Callithrix jacchus YWHAG, 14-3-3 protein gamma

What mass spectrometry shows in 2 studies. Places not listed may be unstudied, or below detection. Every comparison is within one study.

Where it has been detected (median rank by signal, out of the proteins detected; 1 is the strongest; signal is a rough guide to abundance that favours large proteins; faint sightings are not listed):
* testis	no. 170 of 2500 (1 study)
* testicular peritubular cells	no. 510 of 2200 (1 study)

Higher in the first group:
* bleomycin (25 µg/ml, 24 h, analysed after 10 days) vs DMSO vehicle, in immortalized marmoset testicular peritubular cells (iMKTPC) in culture: 1.9× (n=4)